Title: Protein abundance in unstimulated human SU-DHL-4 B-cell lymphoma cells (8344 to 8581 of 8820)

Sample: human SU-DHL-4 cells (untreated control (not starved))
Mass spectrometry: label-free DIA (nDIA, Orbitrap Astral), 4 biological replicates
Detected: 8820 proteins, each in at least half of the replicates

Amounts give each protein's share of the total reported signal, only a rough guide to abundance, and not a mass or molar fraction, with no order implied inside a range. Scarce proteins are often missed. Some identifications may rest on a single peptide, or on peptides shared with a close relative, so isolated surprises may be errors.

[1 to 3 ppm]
ABCA1 – Phospholipid-transporting ATPase ABCA1
ABCA7 – Phospholipid-transporting ATPase ABCA7
ACACB – Acetyl-CoA carboxylase 2
ADAMTSL4 – ADAMTS-like protein 4
ADCK2 – Uncharacterized aarF domain-containing protein kinase 2
ANKS6 – Ankyrin repeat and SAM domain-containing protein 6
ANTKMT – Adenine nucleotide translocase lysine N-methyltransferase
APBA3 – Amyloid-beta A4 precursor protein-binding family A member 3
ARF1 – ADP-ribosylation factor 1
ARHGAP24 – Rho GTPase-activating protein 24
ARV1 – Protein ARV1
ASB2 – Ankyrin repeat and SOCS box protein 2
ATF7IP2 – Activating transcription factor 7-interacting protein 2
ATG14 – Beclin 1-associated autophagy-related key regulator
AZI2 – 5-azacytidine-induced protein 2
BFSP2 – Phakinin
BTN2A2 – Butyrophilin subfamily 2 member A2
C12orf60 – Uncharacterized protein C12orf60
C1orf162 – Transmembrane protein C1orf162
C22orf39 – Synaptic plasticity regulator PANTS
C2orf42 – Uncharacterized protein C2orf42
CAMK2A – Calcium/calmodulin-dependent protein kinase type II subunit alpha
CAPRIN2 – Caprin-2
CBFA2T2 – Protein CBFA2T2
CCDC122 – Coiled-coil domain-containing protein 122
CCDC144CP – Putative coiled-coil domain-containing protein 144C
CCDC15 – Coiled-coil domain-containing protein 15
CCDC82 – Coiled-coil domain-containing protein 82
CCSAP – Centriole, cilia and spindle-associated protein
CDT1 – DNA replication factor Cdt1
CEP162 – Centrosomal protein of 162 kDa
CEP164 – Centrosomal protein of 164 kDa
CEP85L – Centrosomal protein of 85 kDa-like
CIPC – CLOCK-interacting pacemaker
CISD3 – CDGSH iron-sulfur domain-containing protein 3, mitochondrial
CLDN23 – Claudin-23
COL1A2 – Collagen alpha-2(I) chain
COLEC10 – Collectin-10
CSAD – Cysteine sulfinic acid decarboxylase
DAZAP2 – DAZ-associated protein 2
DBP – D site-binding protein
DCLRE1C – Protein artemis
DDI1 – Protein DDI1 homolog 1
DEPDC1B – DEP domain-containing protein 1B
DESI2 – Deubiquitinase DESI2
DET1 – DET1 homolog
DHX32 – Putative pre-mRNA-splicing factor ATP-dependent RNA helicase DHX32
DISC1 – Disrupted in schizophrenia 1 protein
DMWD – Dystrophia myotonica WD repeat-containing protein
DNAH12 – Dynein axonemal heavy chain 12
DTNA – Dystrobrevin alpha
DYNC2I1 – Cytoplasmic dynein 2 intermediate chain 1
DYNC2LI1 – Cytoplasmic dynein 2 light intermediate chain 1
EDEM2 – ER degradation-enhancing alpha-mannosidase-like protein 2
ELF4 – ETS-related transcription factor Elf-4
ELK1 – ETS domain-containing protein Elk-1
ELK3 – ETS domain-containing protein Elk-3
ELOVL6 – Very long chain fatty acid elongase 6
EPOP – Elongin BC and Polycomb repressive complex 2-associated protein
EVC2 – Limbin
FAM161A – Protein FAM161A
FBXO9 – F-box only protein 9
FBXW7 – F-box/WD repeat-containing protein 7
FCRL3 – Fc receptor-like protein 3
FEM1A – Protein fem-1 homolog A
FER1L6 – Fer-1-like protein 6
FES – Tyrosine-protein kinase Fes/Fps
FGGY – FGGY carbohydrate kinase domain-containing protein
FOXO3B – Forkhead box protein O3B
FREM3 – FRAS1-related extracellular matrix protein 3
GLYCTK – Glycerate kinase
GPANK1 – G patch domain and ankyrin repeat-containing protein 1
GPC2 – Glypican-2
GPSM1 – G-protein-signaling modulator 1
HMGN3 – High mobility group nucleosome-binding domain-containing protein 3
HMGXB3 – HMG domain-containing protein 3
HROB – Homologous recombination OB-fold protein
HYLS1 – Centriolar and ciliogenesis-associated protein HYLS1
IFFO1 – Non-homologous end joining factor IFFO1
IFT46 – Intraflagellar transport protein 46 homolog
INO80D – INO80 complex subunit D
INVS – Inversin
IRF1 – Interferon regulatory factor 1
IRF7 – Interferon regulatory factor 7
KATNBL1 – KATNB1-like protein 1
KCTD2 – BTB/POZ domain-containing protein KCTD2
KDM7A – Lysine-specific demethylase 7A
KLHL28 – Kelch-like protein 28
KMT5A – N-lysine methyltransferase KMT5A
KMT5B – Histone-lysine N-methyltransferase KMT5B
KREMEN2 – Kremen protein 2
LCORL – Ligand-dependent nuclear receptor corepressor-like protein
LEPROT – Leptin receptor gene-related protein
LETM2 – LETM1 domain-containing protein LETM2, mitochondrial
LGALS3BP – Galectin-3-binding protein
LMTK2 – Serine/threonine-protein kinase LMTK2
LNX2 – Ligand of Numb protein X 2
LYL1 – Protein lyl-1
MAB21L2 – Protein mab-21-like 2
MAFK – Transcription factor MafK
MBD6 – Methyl-CpG-binding domain protein 6
MCM8 – DNA helicase MCM8
METTL22 – Methyltransferase-like protein 22
MFAP3 – Microfibril-associated glycoprotein 3
MIPOL1 – Mirror-image polydactyly gene 1 protein
MSH5 – MutS protein homolog 5
MTF1 – Metal regulatory transcription factor 1
MTLN – Mitoregulin
MYNN – Myoneurin
MYO3A – Myosin-IIIa
NATD1 – Protein NATD1
NDUFA4L2 – NADH dehydrogenase [ubiquinone] 1 alpha subcomplex subunit 4-like 2
NEIL2 – Endonuclease 8-like 2
NELL2 – Protein kinase C-binding protein NELL2
NEO1 – Neogenin
NFKBIL1 – NF-kappa-B inhibitor-like protein 1
NINJ1 – Ninjurin-1
NKIRAS1 – NF-kappa-B inhibitor-interacting Ras-like protein 1
P4HTM – Transmembrane prolyl 4-hydroxylase
PAH – Phenylalanine-4-hydroxylase
PAOX – Peroxisomal N(1)-acetyl-spermine/spermidine oxidase
PCDHGB1 – Protocadherin gamma-B1
PCDHGB2 – Protocadherin gamma-B2
PDGFD – Platelet-derived growth factor D
PEX10 – Peroxisome biogenesis factor 10
PEX7 – Peroxisomal targeting signal 2 receptor
PHLDB3 – Pleckstrin homology-like domain family B member 3
PIK3R3 – Phosphatidylinositol 3-kinase regulatory subunit gamma
PIP5K1B – Phosphatidylinositol 4-phosphate 5-kinase type-1 beta
PJA1 – E3 ubiquitin-protein ligase Praja-1
PNRC1 – Proline-rich nuclear receptor coactivator 1
PODXL2 – Podocalyxin-like protein 2
PPP1R37 – Protein phosphatase 1 regulatory subunit 37
PPP1R3E – Protein phosphatase 1 regulatory subunit 3E
PPP1R3F – Protein phosphatase 1 regulatory subunit 3F
PPP2R5B – Serine/threonine-protein phosphatase 2A 56 kDa regulatory subunit beta isoform
PRIMPOL – DNA-directed primase/polymerase protein
PRKCZ – Protein kinase C zeta type
PRPH – Peripherin
PTOV1 – Prostate tumor-overexpressed gene 1 protein
PTP4A3 – Protein tyrosine phosphatase type IVA 3
RBAK – RB-associated KRAB zinc finger protein
RELT – Tumor necrosis factor receptor superfamily member 19L
REXO1 – RNA exonuclease 1 homolog
RIMS2 – Regulating synaptic membrane exocytosis protein 2
RIT1 – GTP-binding protein Rit1
RNF167 – E3 ubiquitin-protein ligase RNF167
RNF216 – E3 ubiquitin-protein ligase RNF216
RNF26 – E3 ubiquitin-protein ligase RNF26
RNF6 – E3 ubiquitin-protein ligase RNF6
RTEL1 – Regulator of telomere elongation helicase 1
SCAND1 – SCAN domain-containing protein 1
SCMH1 – Polycomb protein SCMH1
SETD5 – Histone-lysine N-methyltransferase SETD5
SFXN5 – Sideroflexin-5
SH2B3 – SH2B adapter protein 3
SIMC1 – SUMO-interacting motif-containing protein 1
SLC25A14 – Brain mitochondrial carrier protein 1
SLC25A28 – Mitoferrin-2
SLC29A2 – Equilibrative nucleoside transporter 2
SLC30A3 – Probable proton-coupled zinc antiporter SLC30A3
SLC35C2 – Solute carrier family 35 member C2
SLC38A7 – Sodium-coupled neutral amino acid transporter 7
SLC45A4 – Solute carrier family 45 member 4
SLX1A – Structure-specific endonuclease subunit SLX1
SMIM13 – Small integral membrane protein 13
SMIM24 – Small integral membrane protein 24
SNAPC2 – snRNA-activating protein complex subunit 2
SOBP – Sine oculis-binding protein homolog
SPP2 – Secreted phosphoprotein 24
SPRING1 – SREBP regulating gene protein
SRGAP1 – SLIT-ROBO Rho GTPase-activating protein 1
SS18L1 – Calcium-responsive transactivator
STX2 – Syntaxin-2
SULT1C4 – Sulfotransferase 1C4
SWI5 – DNA repair protein SWI5 homolog
SYTL2 – Synaptotagmin-like protein 2
TBRG1 – Transforming growth factor beta regulator 1
TENT4A – Terminal nucleotidyltransferase 4A
TIMM17A – Mitochondrial import inner membrane translocase subunit Tim17-A
TJP3 – Tight junction protein ZO-3
TLR1 – Toll-like receptor 1
TMEM134 – Transmembrane protein 134
TMEM156 – Transmembrane protein 156
TMEM164 – Transmembrane protein 164
TMEM175 – Endosomal/lysosomal proton channel TMEM175
TMEM208 – Transmembrane protein 208
TMEM268 – Transmembrane protein 268
TMEM39A – Transmembrane protein 39A
TMEM53 – Transmembrane protein 53
TMOD2 – Tropomodulin-2
TMTC2 – Protein O-mannosyl-transferase TMTC2
TRAM2 – Translocating chain-associated membrane protein 2
TRIB3 – Tribbles homolog 3
TRIM37 – E3 ubiquitin-protein ligase TRIM37
TRIM39 – E3 ubiquitin-protein ligase TRIM39
TRMT12 – tRNA wybutosine-synthesizing protein 2 homolog
TSHZ3 – Teashirt homolog 3
TTC3 – E3 ubiquitin-protein ligase TTC3
TTC6 – Tetratricopeptide repeat protein 6
TUBD1 – Tubulin delta chain
UBE3B – Ubiquitin-protein ligase E3B
ULBP1 – UL16-binding protein 1
UROC1 – Urocanate hydratase
USP40 – Ubiquitin carboxyl-terminal hydrolase 40
WDR90 – WD repeat-containing protein 90
WDSUB1 – WD repeat, SAM and U-box domain-containing protein 1
XRCC2 – DNA repair protein XRCC2
YAE1 – Protein YAE1 homolog
ZBED3 – Zinc finger BED domain-containing protein 3
ZBED6 – Zinc finger BED domain-containing protein 6
ZBTB24 – Zinc finger and BTB domain-containing protein 24
ZBTB49 – Zinc finger and BTB domain-containing protein 49
ZCCHC2 – Zinc finger CCHC domain-containing protein 2
ZFAT – Zinc finger protein ZFAT
ZFP36 – mRNA decay activator protein ZFP36
ZFP64 – Zinc finger protein 64
ZFP90 – Zinc finger protein 90 homolog
ZGRF1 – 5'-3' DNA helicase ZGRF1
ZHX1-C8orf76 – Zinc fingers and homeoboxes protein 1, isoform 2
ZNF254 – Zinc finger protein 254
ZNF273 – Zinc finger protein 273
ZNF28 – Zinc finger protein 28
ZNF319 – Zinc finger protein 319
ZNF335 – Zinc finger protein 335
ZNF460 – Zinc finger protein 460
ZNF597 – Zinc finger protein 597
ZNF616 – Zinc finger protein 616
ZNF66 – Zinc finger protein 66
ZNF711 – Zinc finger protein 711
ZNF718 – Zinc finger protein 718
ZNF827 – Zinc finger protein 827
ZNF85 – Zinc finger protein 85
ZNF888 – Zinc finger protein 888
ZSCAN26 – Zinc finger and SCAN domain-containing protein 26
ZUP1 – Zinc finger-containing ubiquitin peptidase 1
ZXDC – Zinc finger protein ZXDC

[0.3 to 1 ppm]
TMEM248 – Transmembrane protein 248